Title: ACX1 (Acyl-coenzyme A oxidase) in Glycine max

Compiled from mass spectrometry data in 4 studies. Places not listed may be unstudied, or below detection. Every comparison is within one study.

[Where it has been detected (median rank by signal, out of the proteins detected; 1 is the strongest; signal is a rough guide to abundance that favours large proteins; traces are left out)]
* root; no. 470 of 5500 (1 study)
* radicle; no. 530 of 3100 (1 study)
* tofu; no. 650 of 1300 (1 study)
* leaf; no. 2000 of 7200 (1 study)